Probable cytosolic iron-sulfur protein assembly protein CIAO1 (Ciao1) in Mus musculus

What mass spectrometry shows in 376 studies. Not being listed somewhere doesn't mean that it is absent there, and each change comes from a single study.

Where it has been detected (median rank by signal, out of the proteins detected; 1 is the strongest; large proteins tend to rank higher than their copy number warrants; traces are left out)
* bone marrow inflammatory monocytes	#740 of 6700 (1 study)
* IMG microglial cells	#1400 of 7700 (2 studies, 910 to 1900)
* MII oocytes	#1200 of 5200 (3 studies, 920 to 2000)
* oocytes and preimplantation embryos	#850 of 2600 (1 study)
* 2-cell embryo	#820 of 1800 (2 studies, 780 to 850)
* BV-2 cells	#1600 of 6100 (4 studies, 1200 to 3300)
* cancer-associated fibroblasts	#1500 of 5500 (1 study)
* tenocytes	#1600 of 6200 (1 study)
* 1-cell embryo	#980 of 2000 (2 studies, 940 to 1000)
* 8-cell embryo	#1000 of 1900 (4 studies, 740 to 2100)
* metaphase II oocytes	#960 of 1600 (1 study)
* oocytes	#1500 of 3600 (4 studies, 670 to 1900)
* Ba/F3 cells	#1800 of 5300 (2 studies, 1700 to 1900)
* N9 microglia	#2000 of 6300 (1 study)
* 4-cell embryo	#1100 of 2000 (3 studies, 880 to 2000)
* J774A.1 cells	#2000 of 5900 (1 study)
* Hoxb8 progenitor cells	#1800 of 4800 (1 study)
* late 2-cell embryo	#1900 of 5200 (2 studies, 1700 to 2100)
* Paneth cells (Mus musculus with Salmonella enterica)	#1800 of 4600 (1 study)
* germinal vesicle oocytes	#1600 of 3800 (2 studies, 990 to 2300)
* immortalized bone marrow-derived macrophages	#1800 of 4800 (4 studies, 1700 to 2300)
* BMA3.1A7 cells	#2000 of 5500 (1 study)
* reticulocytes	#1400 of 2700 (1 study)
* morula	#1600 of 3300 (3 studies, 950 to 2300)
* Paneth cells	#1900 of 4600 (1 study)
* late 1-cell embryo	#2000 of 5200 (2 studies, 1700 to 2400)
* iKras PDAC cells	#2000 of 5100 (1 study)
* retinal progenitor cells	#2000 of 4700 (1 study)
* MutuDC cells	#2300 of 6400 (1 study)
* naive CD4+ T cells	#1800 of 4200 (2 studies, 1400 to 2300)
* bone marrow-derived macrophages	#2300 of 6200 (8 studies, middle half 2100 to 2800)
* small cell lung cancer cells	#2200 of 5700 (1 study)
* primary myoblasts	#2200 of 6000 (1 study)
* CGR8 cells	#2200 of 6000 (1 study)
* gastruloids	#2100 of 5000 (1 study)
* cardiac outflow tract	#2300 of 6200 (1 study)
* Hoxb8-FL cells	#1500 of 2600 (1 study)
* thoracic aorta	#2600 of 7900 (1 study)
* ML-1 cells	#2500 of 7000 (1 study)
* inhibitory forebrain neurons	#1900 of 3800 (1 study)
* RAW264.7 cells	#2200 of 5300 (3 studies, 1900 to 2300)
* renal proximal tubule cells	#1400 of 2000 (1 study)
* bone marrow-derived dendritic cells	#1800 of 3200 (1 study)
* forearm bone	#2500 of 6400 (1 study)
* embryo	#2300 of 5400 (2 studies, 1600 to 3000)
* AML cells	#2300 of 5600 (1 study)
* muscle satellite cells	#1600 of 2700 (1 study)
* anterior presomitic mesoderm	#2700 of 7500 (1 study)
* blood progenitor cells	#2900 of 8300 (1 study)
* somites	#2800 of 7500 (1 study)
* bone marrow pro/pre-B cells	#2100 of 4200 (1 study)
* femur	#2500 of 6200 (1 study)
* CD8+ T cells	#2600 of 6800 (11 studies, middle half 2100 to 3600)
* macrophages	#2400 of 5500 (2 studies, 1900 to 2800)
* posterior presomitic mesoderm	#2800 of 7400 (1 study)
* LLC cells	#2400 of 5500 (1 study)
* spinal cord macrophages	#3000 of 8400 (1 study)
* AML12 cells	#2100 of 4100 (3 studies, 2100 to 2400)
* Hoxb8-derived macrophages	#2400 of 5100 (2 studies, 2000 to 2700)
* cytotoxic T cells	#2700 of 6600 (5 studies, 2000 to 2900)
* T cells	#2600 of 6100 (3 studies, 1600 to 3300)
* B16-F10 cells	#2900 of 7400 (1 study)
* full-grown oocytes	#1900 of 3200 (2 studies, 1400 to 2400)
* spinal cord neural stem cells	#2500 of 5400 (1 study)
* spleen	#3000 of 7800 (8 studies, middle half 2500 to 3900)
* blastocyst	#2400 of 5100 (2 studies, 1400 to 3400)
* cultured microglia	#2900 of 7000 (1 study)
* skin fibroblasts	#2500 of 5400 (1 study)
* pre-B cells	#1900 of 3100 (1 study)
* NCU10K cells	#2000 of 3600 (1 study)
* reprogrammed hepatocytes	#2100 of 3800 (1 study)
* neocortex	#2500 of 5100 (1 study)
* CD4+ T cells	#2900 of 7100 (7 studies, 2000 to 4900)
* KPK cells	#2100 of 3700 (1 study)
* hematopoietic progenitor cells	#2800 of 6600 (1 study)
* Neuro-2a cells	#3000 of 7200 (2 studies, 2400 to 3600)
* epididymal white adipose tissue	#2600 of 5500 (4 studies, 2100 to 2800)
* NSC-34 cells	#2800 of 6300 (1 study)
* lung tumor	#2500 of 5000 (2 studies, 2000 to 3000)
* pelvis	#2700 of 6100 (1 study)
* natural killer cells	#2400 of 4600 (2 studies, 2200 to 2500)
* mammary tumor cells	#1800 of 2700 (1 study)
* spermatogonia	#3000 of 7300 (1 study)
* spleen T cells	#2100 of 3300 (1 study)
* B16 cells	#2700 of 5600 (1 study)
* cortical neurons (Mus musculus with West Nile virus)	#2500 of 4800 (1 study)
* embryonic stem cells	#2600 of 5300 (19 studies, middle half 1900 to 2900)
* Th2 cells	#3000 of 7200 (2 studies, 2900 to 3200)
* muscle stem cells	#3000 of 6900 (1 study)
* spermatocytes	#3000 of 7000 (1 study)
* dorsal root ganglion	#3500 of 8800 (2 studies, 3100 to 3800)
* jejunum	#3200 of 7600 (2 studies, 2900 to 3500)
* B cells	#3000 of 6800 (2 studies, 3000 to 3100)
* C2C12 cells	#3200 of 7200 (1 study)
* blood myeloid cells	#2900 of 6000 (1 study)
* NIH-3T3 cells	#2800 of 5800 (4 studies, 2400 to 4400)
* ovary	#3100 of 6900 (2 studies, 2400 to 3800)
* Hepa 1-6 cells	#2900 of 6100 (2 studies, 2900 to 3000)
* alveolar type 2 cells	#2300 of 3700 (1 study)
* mast cells	#3100 of 6600 (1 study)
* bEnd.3 cells	#2800 of 5300 (2 studies, 2200 to 3400)
* gonadal white adipocytes	#3300 of 7600 (1 study)
* muscle-tendon junction	#2200 of 3400 (1 study)
* activated B cells	#3400 of 7800 (2 studies, 2300 to 4500)
* colon epithelial cells	#3200 of 6800 (3 studies, 3100 to 4400)
* pancreatic islets	#3200 of 7200 (4 studies, 3100 to 5000)
* lymph node T cells	#3200 of 7000 (1 study)
* mIMCD-3 cells	#2700 of 5100 (2 studies, 2400 to 3100)
* embryonic fibroblasts	#3100 of 6400 (19 studies, middle half 2400 to 3600)
* thymus	#3400 of 7800 (3 studies, 1700 to 3700)
* stomach	#3500 of 8000 (2 studies, 2800 to 4100)
* MEF cells	#2800 of 5100 (1 study)
* liver sinusoidal endothelial cells	#3200 of 6500 (1 study)
* quadriceps muscle	#2500 of 4000 (1 study)
* small intestine	#3200 of 6900 (1 study)
* proximal colon	#3000 of 5900 (1 study)
* activated CD4+ T cells	#2700 of 4600 (2 studies, 2400 to 2900)
* lineage-negative bone marrow cells	#2500 of 4000 (1 study)
* testis	#3200 of 6600 (6 studies, 2400 to 6000)
* distal colon	#3000 of 6000 (1 study)
* astrocytes	#3200 of 6400 (2 studies, 2700 to 3600)
* peritoneal mast cells	#2700 of 4700 (1 study)
* round spermatids	#3100 of 6100 (2 studies)
* embryonic cerebral cortex	#3100 of 6200 (2 studies, 3000 to 3200)
* cortical cultures (Mus musculus with Human alphaherpesvirus 1)	#2600 of 4100 (1 study)
* pancreatic cancer cells	#3400 of 7100 (1 study)
* cortical astrocytes	#3200 of 6500 (1 study)
* C2C12 myotubes	#2900 of 5300 (2 studies, 2200 to 3700)
* liver	#3000 of 5700 (50 studies, middle half 2400 to 3400)
* activated splenocytes	#2900 of 5000 (1 study)
* microglia	#3200 of 6100 (8 studies, middle half 2600 to 3400)
* bone marrow monocytes	#2600 of 4100 (1 study)
* subcutaneous white adipose tissue	#3200 of 6100 (3 studies, 2900 to 3300)
* peritoneal exudate cells	#2800 of 4700 (1 study)
* cortical cultures	#2700 of 4200 (1 study)
* ileum	#3200 of 6100 (1 study)
* preosteoclasts	#3100 of 5600 (1 study)
* γδT17 cells	#3200 of 6100 (1 study)
* neuroblastoma tumor	#3700 of 8200 (2 studies, 3600 to 3900)
* kidney	#3300 of 6600 (13 studies, middle half 3100 to 3800)
* cortical neurons	#3100 of 5800 (4 studies, 2500 to 3600)
* subcutaneous adipose tissue	#3800 of 8700 (1 study)
* pancreas	#3600 of 7400 (2 studies, 3400 to 3700)
* embryo head	#3600 of 7400 (1 study)
* heart	#3200 of 5900 (7 studies, 2200 to 4100)
* visceral adipose tissue	#3900 of 8700 (1 study)
* head	#3200 of 5800 (1 study)
* preCFU-E bone marrow progenitors	#2800 of 4400 (1 study)
* cerebellum	#3400 of 6600 (5 studies, 2700 to 4800)
* hepatoma cells	#3900 of 8600 (1 study)
* hepatocytes	#3500 of 7100 (2 studies, 3000 to 4100)
* pericytes	#3000 of 5000 (1 study)
* left ventricle	#3000 of 4900 (3 studies, 2600 to 3400)
* calvaria	#2900 of 4600 (1 study)
* E0771 cells	#3300 of 6000 (1 study)
* pancreatic cancer organoids	#3000 of 5100 (1 study)
* kidney medullary cells	#2800 of 4200 (1 study)
* lung	#3600 of 7300 (8 studies, middle half 3400 to 4500)
* naive CD8+ T cells	#3000 of 4700 (2 studies, 2400 to 3500)
* sperm	#2900 of 4600 (2 studies)
* lung neutrophils	#2800 of 4200 (1 study)
* pluripotent stem cells	#3700 of 7000 (1 study)
* lung adenocarcinoma cells	#3300 of 5500 (1 study)
* hippocampus	#3600 of 6600 (10 studies, middle half 3300 to 4000)
* bone marrow neutrophils	#2900 of 4200 (1 study)
* sciatic nerve	#3000 of 4500 (3 studies, 1900 to 3800)
* preMegE bone marrow progenitors	#2900 of 4200 (1 study)
* brown adipose tissue	#3500 of 6000 (5 studies, 2300 to 4000)
* soleus muscle	#3200 of 5000 (2 studies, 2800 to 3600)
* peritoneal macrophages	#3800 of 6800 (1 study)
* fibroblasts	#3600 of 6400 (2 studies, 3200 to 4100)
* intestinal epithelial cells	#3900 of 7300 (1 study)
* nucleus accumbens	#3400 of 5400 (1 study)
* immortalized macrophages	#3200 of 4900 (1 study)
* right ventricle	#3200 of 4900 (2 studies, 3000 to 3400)
* podocytes	#4000 of 7400 (1 study)
* brain	#3600 of 6000 (14 studies, middle half 3100 to 4200)
* retina	#4000 of 7500 (2 studies, 3800 to 4200)
* hippocampal neurons	#4000 of 7300 (2 studies, 3000 to 4900)
* left atrium	#3400 of 5500 (1 study)
* kidney glomerulus	#4400 of 8800 (1 study)
* LM3 cells	#3600 of 5800 (1 study)
* colon	#4400 of 8800 (3 studies, 3900 to 4600)
* spleen B cells	#3600 of 5900 (2 studies, 3400 to 3800)
* cerebral cortex	#3900 of 6800 (7 studies, 3300 to 5700)
* MIN6 cells	#3600 of 5600 (2 studies, 1800 to 5300)
* primary neurons	#4600 of 9200 (1 study)
* aorta	#3400 of 4800 (1 study)
* hypothalamus	#3900 of 6300 (3 studies, 2600 to 4700)
* intestine	#4300 of 7600 (3 studies, 2900 to 4700)
* mini-oocytes	#3900 of 6000 (1 study)
* spinal cord stem cell cultures	#4400 of 7700 (1 study)
* right atrium	#3800 of 5500 (1 study)
* kidney tubules	#4200 of 6600 (1 study)
* thalamus	#4900 of 8800 (1 study)
* prefrontal cortex	#4300 of 6400 (1 study)
* skeletal muscle	#4600 of 7500 (2 studies, 4100 to 5100)
* lung fibroblasts	#4600 of 7100 (1 study)
* gonadal adipose tissue	#4400 of 6400 (1 study)
* glomeruli	#5500 of 9700 (1 study)
* striatum	#5100 of 7800 (3 studies, 3200 to 5200)

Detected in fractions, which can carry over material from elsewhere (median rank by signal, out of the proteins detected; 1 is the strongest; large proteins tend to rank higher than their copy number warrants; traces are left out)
* brain endothelial cells, extracellular vesicles	#1000 of 4900 (1 study)
* MH-S cells, extracellular vesicles	#1200 of 4300 (1 study)
* liver, nuclear extract	#1800 of 6500 (1 study)
* kidney, nuclear extract	#2000 of 7200 (1 study)

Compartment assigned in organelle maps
* cytoplasm	liver

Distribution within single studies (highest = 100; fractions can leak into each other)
* MII oocytes 100, 4-cell embryo 95, 8-cell embryo 95, late 2-cell embryo 89, down to blastocyst 47
* BV-2 cells 100, cultured microglia 38, microglia 32
* liver 100, kidney 73, brain 47
* subcutaneous white adipose tissue 100, gonadal adipose tissue 28, spleen 25, bone marrow 25, down to large intestine 9
* fractions of neural stem cells: cytosol 100, whole 53, nucleus 17

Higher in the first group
* B cells purified from lymph nodes of adult C57BL/6 mice | anti-CD40 + IL-4 (40 h) vs naive | 1.6x (n=3)
* B cells purified from lymph nodes of adult C57BL/6 mice | anti-IgM (40 h) vs naive | 1.6x (n=3)
* B cells purified from lymph nodes of adult C57BL/6 mice | anti-IgM + anti-CD40 (40 h) vs naive | 1.8x (n=3)
* B cells purified from lymph nodes of adult C57BL/6 mice | anti-IgM + anti-CD40 + IL-4 (40 h) vs naive | 1.7x (n=3)
* B cells purified from lymph nodes of adult C57BL/6 mice | anti-IgM + IL-4 (40 h) vs naive | 1.6x (n=3)
* brown adipose tissue of adult male C57BL/6J mice | diet-induced obesity (high-fat diet) vs normal chow control | 2.2x (n=6)
* primary CD4+ T cells from mice transduced with an empty vector | CD3/CD28 activation for 48 h vs non-stimulated, empty vector | 1.5x (n=4)
* inguinal white adipose tissue of adult male C57BL/6J mice | high-fat diet-induced obesity vs chow-fed control | 1.6x (n=5)
* whole lenses of postnatal day 30 C57BL/6J mice vs whole lenses of postnatal day 1 C57BL/6J mice | postnatal day 30 vs postnatal day 1, wild type | 1.6x (n=3)
* cytoplasmic fraction of livers from 3-month-old C57BL/6 mice | hepatocyte-specific Atg7 knockout vs control | 1.7x
* cytoplasmic fraction of livers from 3-month-old C57BL/6 mice | hepatocyte Atg7 knockout with p62 T352A vs control | 1.5x

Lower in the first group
* EpCAM+ colonic epithelial cells sorted from distal colon of C57BL/6 mice | wild-type C. rodentium-attached cells (6 dpi) vs uninfected | 1.7x (n=3)
* EpCAM+ colonic epithelial cells sorted from distal colon of C57BL/6 mice | CRM12 C. rodentium-attached cells (6 dpi) vs uninfected | 1.7x (n=3)
* EpCAM+ colonic epithelial cells sorted from distal colon of C57BL/6 mice | C. rodentium-attached vs non-attached cells, CRM12 infection at 6 dpi | 1.6x (n=3)
* mouse embryonic stem cell-derived gastruloids | 120 h vs 0 h | 1.7x (n=3)
* neutrophils differentiated from mouse Hoxb8 cells for 4 days vs mouse Hoxb8 cell-derived progenitors, before differentiation | day 4 neutrophils vs day 0 progenitors, control cells | 3.2x (n=3)
* livers of adult female mice after 24 h fasting | hepatocyte Tsc1 knockout with RagA GTP vs wild type | 1.4x (n=4)
* oocyte-like cells (mini-oocytes) induced in culture from mouse embryonic stem cells vs fully grown oocytes collected from ovaries of mice | 4F mini-oocytes (day 21) vs in vivo fully grown oocytes | 2.7x (n=3)
* oocyte-like cells (mini-oocytes) induced in culture from mouse embryonic stem cells vs fully grown oocytes collected from ovaries of mice | 8F mini-oocytes (day 21) vs in vivo fully grown oocytes | 1.7x (n=3)
* mouse NIH/3T3 fibroblasts | cycloheximide vs control | 2.6x (n=4)
* spleen of C57BL/6J mice | 4 weeks vs 1 week of age | 1.5x (n=10)

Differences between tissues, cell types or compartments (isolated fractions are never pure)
* FACS-sorted cells from mouse embryonic stem cell-derived gastruloids | BFP-positive vs reporter-negative cells | 1.7x higher (n=3)
* Mus musculus | kidney vs brain | 1.5x higher (n=2)
* Mus musculus | liver vs brain | 2.1x higher (n=2)
* Mus musculus nuclear extract | lung vs liver, ZT7 | 1.8x lower (n=3)
* Mus musculus nuclear extract | lung vs liver, ZT10 | 2.2x lower (n=3)
* mouse neural stem cells | nucleus vs whole cell input | 3.1x lower (n=4)
* mouse neural stem cells | nucleus vs cytosol | 5.8x lower (n=4)